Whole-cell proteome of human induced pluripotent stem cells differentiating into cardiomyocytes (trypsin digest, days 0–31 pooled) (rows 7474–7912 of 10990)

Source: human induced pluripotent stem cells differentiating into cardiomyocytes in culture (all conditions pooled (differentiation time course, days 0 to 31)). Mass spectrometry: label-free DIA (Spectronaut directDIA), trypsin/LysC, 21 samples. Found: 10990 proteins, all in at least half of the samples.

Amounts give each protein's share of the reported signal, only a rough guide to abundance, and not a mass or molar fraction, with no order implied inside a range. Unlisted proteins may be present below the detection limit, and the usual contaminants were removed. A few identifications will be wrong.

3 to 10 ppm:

| gene | accession | protein |
| --- | --- | --- |
| A0A1W2PQ13 | A0A1W2PQ13 | Major facilitator superfamily domain containing 14A |
| A0A2R8Y600 | A0A2R8Y600 | COMM domain-containing protein |
| ABHD17A | Q96GS6 | Alpha/beta hydrolase domain-containing protein 17A |
| ABRA | Q8N0Z2 | Actin-binding Rho-activating protein |
| ADAMTS15 | Q8TE58 | A disintegrin and metalloproteinase with thrombospondin motifs 15 |
| ADAMTS16 | Q8TE57 | A disintegrin and metalloproteinase with thrombospondin motifs 16 |
| ADCY9 | O60503 | Adenylate cyclase type 9 |
| ADGRA2 | Q96PE1 | Adhesion G protein-coupled receptor A2 |
| AEBP2 | Q6ZN18 | Zinc finger protein AEBP2 |
| AFTPH | Q6ULP2 | Aftiphilin |
| AIRIM | Q9NX04 | AFG2-interacting ribosome maturation factor |
| AMOT | Q4VCS5 | Angiomotin |
| ANKRD10 | Q9NXR5 | Ankyrin repeat domain-containing protein 10 |
| ANKRD54 | Q6NXT1 | Ankyrin repeat domain-containing protein 54 |
| AP1S2 | H7BZG6 | AP complex subunit sigma |
| AP5S1 | Q9NUS5 | AP-5 complex subunit sigma-1 |
| APC | P25054 | Adenomatous polyposis coli protein |
| APLNR | P35414 | Apelin receptor |
| ARHGAP23 | Q9P227 | Rho GTPase-activating protein 23 |
| ARHGEF19 | Q8IW93 | Rho guanine nucleotide exchange factor 19 |
| ARHGEF39 | Q8N4T4 | Rho guanine nucleotide exchange factor 39 |
| ARHGEF9 | A0A0A6YYB3 | Rho guanine nucleotide exchange factor 9 |
| ARL10 | Q8N8L6 | ADP-ribosylation factor-like protein 10 |
| ARMC5 | Q96C12 | Armadillo repeat-containing protein 5 |
| ARMCX6 | Q7L4S7 | Protein ARMCX6 |
| ARMH3 | Q5T2E6 | Armadillo-like helical domain-containing protein 3 |
| ARNT | P27540 | Aryl hydrocarbon receptor nuclear translocator |
| ARSD | P51689 | Arylsulfatase D |
| ASTN1 | O14525 | Astrotactin-1 |
| ATP6V0A4 | Q9HBG4 | V-type proton ATPase 116 kDa subunit a 4 |
| ATP7A | Q04656 | Copper-transporting ATPase 1 |
| ATP9A | O75110 | Probable phospholipid-transporting ATPase IIA |
| ATXN7L1 | Q9ULK2 | Ataxin-7-like protein 1 |
| ATXN7L3 | Q14CW9 | Ataxin-7-like protein 3 |
| B4GALT5 | O43286 | Beta-1,4-galactosyltransferase 5 |
| BCHE | P06276 | Cholinesterase |
| BCL11A | Q9H165 | BCL11 transcription factor A |
| BLTP2 | Q14667 | Bridge-like lipid transfer protein family member 2 |
| BMP5 | P22003 | Bone morphogenetic protein 5 |
| C1orf50 | Q9BV19 | Uncharacterized protein C1orf50 |
| CA11 | O75493 | Carbonic anhydrase-related protein 11 |
| CA8 | P35219 | Carbonic anhydrase-related protein |
| CACNB2 | Q08289 | Voltage-dependent L-type calcium channel subunit beta-2 |
| CAMK1D | Q8IU85 | Calcium/calmodulin-dependent protein kinase type 1D |
| CAMKK2 | Q96RR4 | Calcium/calmodulin-dependent protein kinase kinase 2 |
| CAPN7 | Q9Y6W3 | Calpain-7 |
| CASD1 | Q96PB1 | N-acetylneuraminate (7)9-O-acetyltransferase |
| CCDC102A | Q96A19 | Coiled-coil domain-containing protein 102A |
| CCDC106 | Q9BWC9 | Coiled-coil domain-containing protein 106 |
| CCDC91 | Q7Z6B0 | Coiled-coil domain-containing protein 91 |
| CCDC92 | Q53HC0 | Coiled-coil domain-containing protein 92 |
| CDC14B | O60729 | Dual specificity protein phosphatase CDC14B |
| CDC25B | P30305 | M-phase inducer phosphatase 2 |
| CDCP1 | Q9H5V8 | CUB domain-containing protein 1 |
| CDK14 | O94921 | Cyclin-dependent kinase 14 |
| CDR2 | Q01850 | Cerebellar degeneration-related protein 2 |
| CDT1 | Q9H211 | DNA replication factor Cdt1 |
| CEBPB | P17676 | CCAAT/enhancer-binding protein beta |
| CELSR1 | Q9NYQ6 | Cadherin EGF LAG seven-pass G-type receptor 1 |
| CENPT | Q96BT3 | Centromere protein T |
| CEP128 | Q6ZU80 | Centrosomal protein of 128 kDa |
| CGAS | Q8N884 | Cyclic GMP-AMP synthase |
| CHIC2 | Q9UKJ5 | Cysteine-rich hydrophobic domain-containing protein 2 |
| CHM | P24386 | Rab proteins geranylgeranyltransferase component A 1 |
| CHML | P26374 | Rab proteins geranylgeranyltransferase component A 2 |
| CHMP3 | Q9Y3E7 | Charged multivesicular body protein 3 |
| CHN1 | P15882 | N-chimaerin |
| CHST2 | Q9Y4C5 | Carbohydrate sulfotransferase 2 |
| CIAO3 | Q9H6Q4 | Cytosolic iron-sulfur assembly component 3 |
| CLK1 | P49759 | Dual specificity protein kinase CLK1 |
| CLN8 | Q9UBY8 | Protein CLN8 |
| CLUAP1 | Q96AJ1 | Clusterin-associated protein 1 |
| CNTROB | Q8N137 | Centrobin |
| COL12A1 | Q99715 | Collagen alpha-1(XII) chain |
| COL4A5 | P29400 | Collagen alpha-5(IV) chain |
| CPNE2 | Q96FN4 | Copine-2 |
| CPNE4 | Q96A23 | Copine-4 |
| CPT1B | Q92523 | Carnitine O-palmitoyltransferase 1, muscle isoform |
| CPTP | Q5TA50 | Ceramide-1-phosphate transfer protein |
| CRCP | O75575 | DNA-directed RNA polymerase III subunit RPC9 |
| CTSF | Q9UBX1 | Cathepsin F |
| CYB5D2 | Q8WUJ1 | Neuferricin |
| CYB5R4 | Q7L1T6 | Cytochrome b5 reductase 4 |
| DCAF10 | Q5QP82 | DDB1- and CUL4-associated factor 10 |
| DCBLD1 | Q8N8Z6 | Discoidin, CUB and LCCL domain-containing protein 1 |
| DCHS1 | Q96JQ0 | Protocadherin-16 |
| DEPDC5 | A0A2R8Y6H3 | GATOR1 complex protein DEPDC5 |
| DHRS3 | O75911 | Short-chain dehydrogenase/reductase 3 |
| DIPK1A | Q5T7M9 | Divergent protein kinase domain 1A |
| DMTN | Q08495 | Dematin |
| DMXL2 | H0YLM8 | Dmx like 2 |
| DNAL4 | O96015 | Dynein axonemal light chain 4 |
| DOCK11 | Q5JSL3 | Dedicator of cytokinesis protein 11 |
| DPY19L4 | Q7Z388 | Probable C-mannosyltransferase DPY19L4 |
| DRAM2 | Q6UX65 | DNA damage-regulated autophagy modulator protein 2 |
| DTX2 | Q86UW9 | Probable E3 ubiquitin-protein ligase DTX2 |
| E2F6 | O75461 | Transcription factor E2F6 |
| E4F1 | Q66K89 | Transcription factor E4F1 |
| EFHC1 | A0A1B0GTV6 | EF-hand domain-containing protein 1 |
| EFNA4 | P52798 | Ephrin-A4 |
| EMB | Q6PCB8 | Embigin |
| EMC9 | Q9Y3B6 | ER membrane protein complex subunit 9 |
| ENST00000378770_4 | ENST00000378770_4_4:189473255-189475187: |  |
| ENST00000405405_6 | ENST00000405405_6_6:79953363-79953489:- |  |
| ENST00000457059_7 | ENST00000457059_7_7:95804365-96097590:+ |  |
| ENST00000465850_3 | ENST00000465850_3_3:114103251-114103452: |  |
| ENST00000513970_5 | ENST00000513970_5_5:138285694-138338155: |  |
| ENST00000562317_16 | ENST00000562317_16_16:78048623-78049484: |  |
| ENST00000564644_15 | ENST00000564644_15_15:75598360-75624835: |  |
| ENST00000615754_7 | ENST00000615754_7_7:45914822-45921140:- |  |
| ENST00000674189_8 | ENST00000674189_8_8:38412391-38428349:- |  |
| ENTPD4 | Q9Y227 | Ectonucleoside triphosphate diphosphohydrolase 4 |
| EPB41L4A | Q9HCS5 | Band 4.1-like protein 4A |
| ERBB4 | Q15303 | Receptor tyrosine-protein kinase erbB-4 |
| ERVH48-1 | M5A8F1 | Suppressyn |
| ESCO2 | Q56NI9 | N-acetyltransferase ESCO2 |
| EURL | Q9NYK6 | Protein EURL homolog |
| EXT1 | Q16394 | Exostosin-1 |
| FAAP100 | Q0VG06 | Fanconi anemia core complex-associated protein 100 |
| FADS3 | Q9Y5Q0 | Fatty acid desaturase 3 |
| FAM111B | Q6SJ93 | Serine protease FAM111B |
| FAM118A | Q9NWS6 | Protein FAM118A |
| FAM174A | Q8TBP5 | Membrane protein FAM174A |
| FAM184A | Q8NB25 | Protein FAM184A |
| FAM193B | Q96PV7 | Protein FAM193B |
| FANCB | Q8NB91 | Fanconi anemia group B protein |
| FANCF | Q9NPI8 | Fanconi anemia group F protein |
| FBP1 | P09467 | Fructose-1,6-bisphosphatase 1 |
| FBRS | J3KNZ9 | Fibrosin |
| FBXL20 | Q96IG2 | F-box/LRR-repeat protein 20 |
| FBXO17 | Q96EF6 | F-box only protein 17 |
| FCHSD1 | Q86WN1 | F-BAR and double SH3 domains protein 1 |
| FGD1 | P98174 | FYVE, RhoGEF and PH domain-containing protein 1 |
| FGF12 | P61328 | Fibroblast growth factor 12 |
| FGF4 | P08620 | Fibroblast growth factor 4 |
| FITM2 | Q8N6M3 | Acyl-coenzyme A diphosphatase FITM2 |
| FNTB | P49356 | Protein farnesyltransferase subunit beta |
| FOXN3 | O00409 | Forkhead box protein N3 |
| FOXO1 | Q12778 | Forkhead box protein O1 |
| FOXO6 | A0A1X9RU27 | Forkhead box O6 |
| FPGT | O14772 | Fucose-1-phosphate guanylyltransferase |
| FRS2 | Q8WU20 | Fibroblast growth factor receptor substrate 2 |
| FURIN | P09958 | Furin |
| FZD1 | Q9UP38 | Frizzled-1 |
| GALK2 | Q01415 | N-acetylgalactosamine kinase |
| GALNT16 | Q8N428 | Polypeptide N-acetylgalactosaminyltransferase 16 |
| GARRE1 | O15063 | Granule associated Rac and RHOG effector protein 1 |
| GAS6 | Q14393 | Growth arrest-specific protein 6 |
| GATA5 | Q9BWX5 | Transcription factor GATA-5 |
| GCHFR | P30047 | GTP cyclohydrolase 1 feedback regulatory protein |
| GCOM1 | H8Y6P7 | DNA-directed RNA polymerase II subunit GRINL1A |
| GFOD1 | Q9NXC2 | Glucose-fructose oxidoreductase domain-containing protein 1 |
| GKAP1 | Q5VSY0 | G kinase-anchoring protein 1 |
| GLB1L3 | Q8NCI6 | Beta-galactosidase-1-like protein 3 |
| GLI3 | P10071 | Transcriptional activator GLI3 |
| GMIP | Q9P107 | GEM-interacting protein |
| GNAZ | P19086 | Guanine nucleotide-binding protein G(z) subunit alpha |
| GNG3 | P63215 | Guanine nucleotide-binding protein G(I)/G(S)/G(O) subunit gamma-3 |
| GPATCH11 | Q8N954 | G patch domain-containing protein 11 |
| GPBP1L1 | Q9HC44 | Vasculin-like protein 1 |
| GPS2 | Q13227 | G protein pathway suppressor 2 |
| GRAMD2B | Q96HH9 | GRAM domain-containing protein 2B |
| GSDMD | G3V1A6 | Gasdermin D |
| GSTO2 | Q9H4Y5 | Glutathione S-transferase omega-2 |
| HAGHL | Q6PII5 | Hydroxyacylglutathione hydrolase-like protein |
| HAND2 | P61296 | Heart- and neural crest derivatives-expressed protein 2 |
| HDAC4 | P56524 | Histone deacetylase 4 |
| HDDC3 | Q8N4P3 | Guanosine-3',5'-bis(diphosphate) 3'-pyrophosphohydrolase MESH1 |
| HELZ2 | Q9BYK8 | 3'-5' exoribonuclease HELZ2 |
| HES1 | Q14469 | Transcription factor HES-1 |
| HLA-B | P01889 | HLA class I histocompatibility antigen, B alpha chain |
| HMGCR | P04035 | 3-hydroxy-3-methylglutaryl-coenzyme A reductase |
| HPGD | P15428 | 15-hydroxyprostaglandin dehydrogenase [NAD(+)] |
| HPS3 | Q969F9 | BLOC-2 complex member HPS3 |
| HS3ST3A1 | Q9Y663 | Heparan sulfate glucosamine 3-O-sulfotransferase 3A1 |
| HSF2 | Q03933 | Heat shock factor protein 2 |
| HSPB2 | Q16082 | Heat shock protein beta-2 |
| HSPB3 | Q12988 | Heat shock protein beta-3 |
| HYCC2 | Q8IXS8 | Hyccin 2 |
| IFIT5 | Q13325 | Interferon-induced protein with tetratricopeptide repeats 5 |
| IFT25 | Q9Y547 | Intraflagellar transport protein 25 homolog |
| IFT52 | Q9Y366 | Intraflagellar transport protein 52 homolog |
| IGDCC3 | Q8IVU1 | Immunoglobulin superfamily DCC subclass member 3 |
| IGFBP7 | Q16270 | Insulin-like growth factor-binding protein 7 |
| IPO13 | O94829 | Importin-13 |
| IRX2 | Q9BZI1 | Iroquois-class homeodomain protein IRX-2 |
| ITGB3BP | Q13352 | Centromere protein R |
| JADE2 | Q9NQC1 | E3 ubiquitin-protein ligase Jade-2 |
| JAKMIP1 | Q96N16 | Janus kinase and microtubule-interacting protein 1 |
| JMJD4 | Q9H9V9 | 2-oxoglutarate and iron-dependent oxygenase JMJD4 |
| KATNAL1 | Q9BW62 | Katanin p60 ATPase-containing subunit A-like 1 |
| KAZN | Q674X7 | Kazrin |
| KBTBD2 | Q8IY47 | Kelch repeat and BTB domain-containing protein 2 |
| KBTBD7 | Q8WVZ9 | Kelch repeat and BTB domain-containing protein 7 |
| KCTD5 | Q9NXV2 | BTB/POZ domain-containing protein KCTD5 |
| KITLG | P21583 | Kit ligand |
| KLHDC3 | Q9BQ90 | Kelch domain-containing protein 3 |
| KLHDC4 | Q8TBB5 | Kelch domain-containing protein 4 |
| KLHL12 | Q53G59 | Kelch-like protein 12 |
| KLHL25 | Q9H0H3 | Kelch-like protein 25 |
| KLHL4 | Q9C0H6 | Kelch-like protein 4 |
| KPNA5 | A0A8V8TLL2 | Importin subunit alpha |
| KXD1 | Q9BQD3 | KxDL motif-containing protein 1 |
| LAMA3 | Q16787 | Laminin subunit alpha-3 |
| LATS2 | Q9NRM7 | Serine/threonine-protein kinase LATS2 |
| LGALS8 | O00214 | Galectin-8 |
| LHX1 | P48742 | LIM/homeobox protein Lhx1 |
| LIFR | P42702 | Leukemia inhibitory factor receptor |
| LIN37 | Q96GY3 | Protein lin-37 homolog |
| LIN54 | Q6MZP7 | Protein lin-54 homolog |
| LIN9 | Q5TKA1 | Protein lin-9 homolog |
| LMBR1 | Q8WVP7 | Limb region 1 protein homolog |
| LOC124906262 | A0AAQ5BIG5 | CCHC-type domain-containing protein |
| LPCAT2 | Q7L5N7 | Lysophosphatidylcholine acyltransferase 2 |
| LRP6 | O75581 | Low-density lipoprotein receptor-related protein 6 |
| LRP8 | Q14114 | Low-density lipoprotein receptor-related protein 8 |
| LRRC42 | Q9Y546 | Leucine-rich repeat-containing protein 42 |
| LZTR1 | Q8N653 | Leucine-zipper-like transcriptional regulator 1 |
| MACIR | Q96GV9 | Macrophage immunometabolism regulator |
| MAP3K1 | Q13233 | Mitogen-activated protein kinase kinase kinase 1 |
| MAP4K1 | Q92918 | Mitogen-activated protein kinase kinase kinase kinase 1 |
| MAP4K2 | Q12851 | Mitogen-activated protein kinase kinase kinase kinase 2 |
| MAPDA | Q6DHV7 | N6-Methyl-AMP deaminase |
| MARK1 | Q9P0L2 | Serine/threonine-protein kinase MARK1 |
| MARK4 | Q96L34 | MAP/microtubule affinity-regulating kinase 4 |
| MASP1 | P48740 | Mannan-binding lectin serine protease 1 |
| MB21D2 | Q8IYB1 | Nucleotidyltransferase MB21D2 |
| MBTPS1 | Q14703 | Membrane-bound transcription factor site-1 protease |
| MED26 | O95402 | Mediator of RNA polymerase II transcription subunit 26 |
| MFHAS1 | Q9Y4C4 | Malignant fibrous histiocytoma-amplified sequence 1 |
| MGAT4B | Q9UQ53 | Alpha-1,3-mannosyl-glycoprotein 4-beta-N-acetylglucosaminyltransferase B |
| MINDY1 | Q8N5J2 | Ubiquitin carboxyl-terminal hydrolase MINDY-1 |
| MKNK1 | A0A499FIS5 | non-specific serine/threonine protein kinase |
| MLLT10 | P55197 | Protein AF-10 |
| MME | P08473 | Neprilysin |
| MMP2 | P08253 | 72 kDa type IV collagenase |
| MSANTD2 | Q6P1R3 | Myb/SANT-like DNA-binding domain-containing protein 2 |
| MSRA | Q9UJ68 | Mitochondrial peptide methionine sulfoxide reductase |
| MSTRG.17321.3_19 | MSTRG.17321.3_19_19:40667470-40691744:- |  |
| MSTRG.23736.3_3 | MSTRG.23736.3_3_3:124033740-124719467:+ |  |
| MSTRG.2513.6_1 | MSTRG.2513.6_1_1:169795102-169852984:+ |  |
| MSTRG.25706.1_4 | MSTRG.25706.1_4_4:127982955-128035810:+ |  |
| MSTRG.7204.3_12 | MSTRG.7204.3_12_12:31387605-31590832:- |  |
| MSX2 | P35548 | Homeobox protein MSX-2 |
| MTG2 | Q9H4K7 | Mitochondrial ribosome-associated GTPase 2 |
| MTHFSD | Q2M296 | Methenyltetrahydrofolate synthase domain-containing protein |
| MYORG | Q6NSJ0 | Myogenesis-regulating glycosidase |
| NADK | O95544 | NAD kinase |
| NAT1 | P18440 | Arylamine N-acetyltransferase 1 |
| NBR1 | Q14596 | Next to BRCA1 gene 1 protein |
| NCOA1 | Q15788 | Nuclear receptor coactivator 1 |
| NDST1 | P52848 | Bifunctional heparan sulfate N-deacetylase/N-sulfotransferase 1 |
| NEK4 | P51957 | Serine/threonine-protein kinase Nek4 |
| NFKBIB | Q15653 | NF-kappa-B inhibitor beta |
| NFKBIL1 | Q9UBC1 | NF-kappa-B inhibitor-like protein 1 |
| NKD1 | Q969G9 | Protein naked cuticle homolog 1 |
| NR2F2 | P24468 | COUP transcription factor 2 |
| NSUN3 | Q9H649 | tRNA (cytosine(34)-C(5))-methyltransferase, mitochondrial |
| OGG1 | O15527 | N-glycosylase/DNA lyase |
| OTUD7B | Q6GQQ9 | OTU domain-containing protein 7B |
| OXR1 | Q8N573 | Oxidation resistance protein 1 |
| PABIR2 | Q7Z309 | PABIR family member 2 |
| PAGR1 | Q9BTK6 | PAXIP1-associated glutamate-rich protein 1 |
| PARP16 | Q8N5Y8 | Protein mono-ADP-ribosyltransferase PARP16 |
| PARVB | Q9HBI1 | Beta-parvin |
| PCDHAC2 | Q9Y5I4 | Protocadherin alpha-C2 |
| PCDHB3 | Q9Y5E6 | Protocadherin beta-3 |
| PCNX3 | Q9H6A9 | Pecanex-like protein 3 |
| PCSK1 | P29120 | Neuroendocrine convertase 1 |
| PDE5A | O76074 | cGMP-specific 3',5'-cyclic phosphodiesterase |
| PDPN | Q86YL7 | Podoplanin |
| PELI2 | Q9HAT8 | E3 ubiquitin-protein ligase pellino homolog 2 |
| PGAP4 | Q9BRR3 | GPI-N-acetylgalactosamine transferase PGAP4 |
| PIEZO1 | Q92508 | Piezo-type mechanosensitive ion channel component 1 |
| PIGN | A0A1W2PNH8 | GPI ethanolamine phosphate transferase 1 |
| PLCB2 | Q00722 | 1-phosphatidylinositol 4,5-bisphosphate phosphodiesterase beta-2 |
| PLCB4 | Q15147 | 1-phosphatidylinositol 4,5-bisphosphate phosphodiesterase beta-4 |
| PLCH1 | A0A2U3TZV8 | Phosphoinositide phospholipase C |
| PLEKHG4 | Q58EX7 | Puratrophin-1 |
| PLEKHH3 | Q7Z736 | Pleckstrin homology domain-containing family H member 3 |
| PLPP5 | Q8NEB5 | Phospholipid phosphatase 5 |
| PLSCR3 | Q9NRY6 | Phospholipid scramblase 3 |
| PLXDC2 | Q6UX71 | Plexin domain-containing protein 2 |
| PMAIP1 | Q13794 | Phorbol-12-myristate-13-acetate-induced protein 1 |
| POC5 | Q8NA72 | Centrosomal protein POC5 |
| POT1 | Q9NUX5 | Protection of telomeres protein 1 |
| PPFIA3 | O75145 | Liprin-alpha-3 |
| PPFIA4 | A0A8I5QJ45 | PTPRF interacting protein alpha 4 |
| PPM1E | Q8WY54 | Protein phosphatase 1E |
| PRAG1 | Q86YV5 | Inactive tyrosine-protein kinase PRAG1 |
| PRDM11 | A0A087WWZ6 | PR domain-containing protein 11 |
| PRKCQ | Q04759 | Protein kinase C theta type |
| PRKG1 | Q13976 | cGMP-dependent protein kinase 1 |
| PRMT9 | Q6P2P2 | Protein arginine N-methyltransferase 9 |
| PRR3 | P79522 | Proline-rich protein 3 |
| PRR5-ARHGAP8 | B1AHC4 | PRR5-ARHGAP8 readthrough |
| PSD3 | Q9NYI0 | PH and SEC7 domain-containing protein 3 |
| PSMC3IP | Q9P2W1 | Homologous-pairing protein 2 homolog |
| PTCD2 | Q8WV60 | Pentatricopeptide repeat-containing protein 2, mitochondrial |
| PUS7L | Q9H0K6 | Pseudouridylate synthase PUS7L |
| QNG1 | Q5T6V5 | Queuosine 5'-phosphate N-glycosylase/hydrolase |
| R3HDM4 | Q96D70 | R3H domain-containing protein 4 |
| RAB11FIP5 | A0A1B0GTL5 | Rab11 family-interacting protein 5 |
| RAB28 | P51157 | Ras-related protein Rab-28 |
| RAB32 | Q13637 | Ras-related protein Rab-32 |
| RAB38 | P57729 | Ras-related protein Rab-38 |
| RAB3IP | Q96QF0 | Rab-3A-interacting protein |
| RAD54B | Q9Y620 | DNA repair and recombination protein RAD54B |
| RBM41 | Q96IZ5 | RNA-binding protein 41 |
| RESF1 | Q9HCM1 | Retroelement silencing factor 1 |
| RIC1 | Q4ADV7 | Guanine nucleotide exchange factor subunit RIC1 |
| RMDN2 | Q96LZ7 | Regulator of microtubule dynamics protein 2 |
| RNASEH2B | Q5TBB1 | Ribonuclease H2 subunit B |
| RNF11 | Q9Y3C5 | RING finger protein 11 |
| RNF121 | Q9H920 | E3 ubiquitin ligase RNF121 |
| RNF8 | O76064 | E3 ubiquitin-protein ligase RNF8 |
| RPAP2 | Q8IXW5 | Putative RNA polymerase II subunit B1 CTD phosphatase RPAP2 |
| RPP14 | O95059 | Ribonuclease P protein subunit p14 |
| RPS6KA4 | O75676 | Ribosomal protein S6 kinase alpha-4 |
| RUFY2 | Q8WXA3 | RUN and FYVE domain-containing protein 2 |
| S100A16 | Q96FQ6 | Protein S100-A16 |
| S1PR2 | O95136 | Sphingosine 1-phosphate receptor 2 |
| SASH1 | O94885 | SAM and SH3 domain-containing protein 1 |
| SERGEF | Q9UGK8 | Secretion-regulating guanine nucleotide exchange factor |
| SERINC3 | Q13530 | Serine incorporator 3 |
| SERPINI1 | Q99574 | Neuroserpin |
| SESN1 | Q9Y6P5 | Sestrin-1 |
| SFRP5 | Q5T4F7 | Secreted frizzled-related protein 5 |
| SGO1 | Q5FBB7 | Shugoshin 1 |
| SGO2 | Q562F6 | Shugoshin 2 |
| SH2B1 | Q9NRF2 | SH2B adapter protein 1 |
| SH3BP5L | Q7L8J4 | SH3 domain-binding protein 5-like |
| SHANK2 | Q9UPX8 | SH3 and multiple ankyrin repeat domains protein 2 |
| SHD | Q96IW2 | SH2 domain-containing adapter protein D |
| SHKBP1 | Q8TBC3 | SH3KBP1-binding protein 1 |
| SLC12A6 | Q9UHW9 | Solute carrier family 12 member 6 |
| SLC16A10 | Q8TF71 | Monocarboxylate transporter 10 |
| SLC1A1 | P43005 | Excitatory amino acid transporter 3 |
| SLC1A4 | P43007 | Neutral amino acid transporter A |
| SLC25A32 | Q9H2D1 | Solute carrier family 25 member 32 |
| SLC25A44 | Q96H78 | Solute carrier family 25 member 44 |
| SLC29A2 | Q14542 | Equilibrative nucleoside transporter 2 |
| SLC30A5 | Q8TAD4 | Proton-coupled zinc antiporter SLC30A5 |
| SLC38A1 | Q9H2H9 | Sodium-coupled neutral amino acid symporter 1 |
| SLC39A1 | Q9NY26 | Zinc transporter ZIP1 |
| SLC66A3 | Q8N755 | Solute carrier family 66 member 3 |
| SLC7A2 | P52569 | Cationic amino acid transporter 2 |
| SLC7A3 | Q8WY07 | Cationic amino acid transporter 3 |
| SLFN13 | Q68D06 | Schlafen family member 13 |
| SMIM12 | Q96EX1 | Small integral membrane protein 12 |
| SMPD2 | O60906 | Sphingomyelin phosphodiesterase 2 |
| SNCG | O76070 | Gamma-synuclein |
| SNX16 | P57768 | Sorting nexin-16 |
| SNX21 | Q969T3 | Sorting nexin-21 |
| SOX4 | Q06945 | Transcription factor SOX-4 |
| SP4 | Q02446 | Transcription factor Sp4 |
| SP8 | Q8IXZ3 | Transcription factor Sp8 |
| SPEG | Q15772 | Striated muscle preferentially expressed protein kinase |
| SS18L1 | O75177 | Calcium-responsive transactivator |
| SSBP2 | P81877 | Single-stranded DNA-binding protein 2 |
| ST6GALNAC3 | Q8NDV1 | Alpha-N-acetylgalactosaminide alpha-2,6-sialyltransferase 3 |
| STARD3 | Q14849 | StAR-related lipid transfer protein 3 |
| STK11 | A0AAQ5BHW9 | Serine/threonine-protein kinase STK11 |
| STK33 | Q9BYT3 | Serine/threonine-protein kinase 33 |
| STK36 | Q9NRP7 | Serine/threonine-protein kinase 36 |
| STRADA | Q7RTN6 | STE20-related kinase adapter protein alpha |
| STX1B | P61266 | Syntaxin-1B |
| SUV39H1 | O43463 | Histone-lysine N-methyltransferase SUV39H1 |
| TAF1D | Q9H5J8 | TATA box-binding protein-associated factor RNA polymerase I subunit D |
| TBC1D10A | Q9BXI6 | TBC1 domain family member 10A |
| TBC1D16 | Q8TBP0 | TBC1 domain family member 16 |
| TBC1D22B | Q9NU19 | TBC1 domain family member 22B |
| TCF7 | P36402 | Transcription factor 7 |
| TEAD2 | Q15562 | Transcriptional enhancer factor TEF-4 |
| TEDC1 | Q86SX3 | Tubulin epsilon and delta complex protein 1 |
| TESMIN | Q9Y4I5 | Tesmin |
| TICRR | Q7Z2Z1 | Treslin |
| TINF2 | Q9BSI4 | TERF1-interacting nuclear factor 2 |
| TIPIN | Q9BVW5 | TIMELESS-interacting protein |
| TMEM127 | A0AAQ5BGU6 | Transmembrane protein 127 |
| TMEM143 | Q96AN5 | Transmembrane protein 143 |
| TMEM38B | Q9NVV0 | Trimeric intracellular cation channel type B |
| TMEM59 | Q9BXS4 | Transmembrane protein 59 |
| TNRC6C | Q9HCJ0 | Trinucleotide repeat-containing gene 6C protein |
| TPGS1 | Q6ZTW0 | Tubulin polyglutamylase complex subunit 1 |
| TRAF3IP1 | Q8TDR0 | TRAF3-interacting protein 1 |
| TRERF1 | A0A8Q3SI57 | Transcriptional regulating factor 1 |
| TRIM36 | Q9NQ86 | E3 ubiquitin-protein ligase TRIM36 |
| TRIM39-RPP21 | A0A096LP39 | Ribonuclease P/MRP subunit p21 |
| TRNAU1AP | Q9NX07 | tRNA selenocysteine 1-associated protein 1 |
| TSC22D2 | O75157 | TSC22 domain family protein 2 |
| TSPAN18 | Q96SJ8 | Tetraspanin-18 |
| TXLNB | Q8N3L3 | Beta-taxilin |
| ULK1 | O75385 | Serine/threonine-protein kinase ULK1 |
| UPF3A | Q9H1J1 | Regulator of nonsense transcripts 3A |
| URGCP | Q8TCY9 | Up-regulator of cell proliferation |
| USP30 | Q70CQ3 | Ubiquitin carboxyl-terminal hydrolase 30 |
| USP37 | Q86T82 | Ubiquitin carboxyl-terminal hydrolase 37 |
| VHL | P40337 | von Hippel-Lindau disease tumor suppressor |
| VPS13D | Q5THJ4 | Intermembrane lipid transfer protein VPS13D |
| VPS54 | Q9P1Q0 | Vacuolar protein sorting-associated protein 54 |
| WASHC2A | A0A087WYF6 | WASH complex subunit 2A |
| WDFY2 | Q96P53 | WD repeat and FYVE domain-containing protein 2 |
| WDR35 | Q9P2L0 | WD repeat-containing protein 35 |
| WDR76 | Q9H967 | WD repeat-containing protein 76 |
| WIPF1 | O43516 | WAS/WASL-interacting protein family member 1 |
| WNT11 | O96014 | Protein Wnt-11 |
| WRAP73 | A0A0A0MRV3 | WD repeat containing, antisense to TP73 |
| WWTR1 | Q9GZV5 | WW domain-containing transcription regulator protein 1 |
| YJU2B | P13994 | Probable splicing factor YJU2B |
| ZBED5 | Q49AG3 | Zinc finger BED domain-containing protein 5 |
| ZBTB17 | Q13105 | Zinc finger and BTB domain-containing protein 17 |
| ZBTB3 | A0A6E1W9L1 | Zinc finger and BTB domain containing 3 |
| ZBTB47 | Q9UFB7 | Zinc finger and BTB domain-containing protein 47 |
| ZC3H12A | Q5D1E8 | Endoribonuclease ZC3H12A |
| ZFAND5 | O76080 | AN1-type zinc finger protein 5 |
| ZFP37 | Q9Y6Q3 | Zinc finger protein 37 homolog |
| ZFPM1 | Q8IX07 | Zinc finger protein ZFPM1 |
| ZIC5 | Q96T25 | Zinc finger protein ZIC 5 |
| ZMAT4 | Q9H898 | Zinc finger matrin-type protein 4 |
| ZMAT5 | Q9UDW3 | Zinc finger matrin-type protein 5 |
| ZMIZ2 | Q8NF64 | Zinc finger MIZ domain-containing protein 2 |
| ZNF226 | Q9NYT6 | Zinc finger protein 226 |
| ZNF260 | Q3ZCT1 | Zinc finger protein 260 |
| ZNF417 | Q8TAU3 | Zinc finger protein 417 |
| ZNF444 | Q8N0Y2 | Zinc finger protein 444 |
| ZNF518A | Q6AHZ1 | Zinc finger protein 518A |
| ZNF564 | Q8TBZ8 | Zinc finger protein 564 |
| ZNF580 | Q9UK33 | Zinc finger protein 580 |
| ZNF611 | Q8N823 | Zinc finger protein 611 |
| ZNF616 | Q08AN1 | Zinc finger protein 616 |
| ZNF627 | Q7L945 | Zinc finger protein 627 |
| ZNF724 | A8MTY0 | Zinc finger protein 724 |
| ZNF771 | Q7L3S4 | Zinc finger protein 771 |
| ZNF850 | A8MQ14 | Zinc finger protein 850 |
| ZNHIT6 | Q9NWK9 | Box C/D snoRNA protein 1 |
| ZRANB3 | Q5FWF4 | DNA annealing helicase and endonuclease ZRANB3 |
| ZSCAN18 | Q8TBC5 | Zinc finger and SCAN domain-containing protein 18 |
| ZSCAN29 | Q8IWY8 | Zinc finger and SCAN domain-containing protein 29 |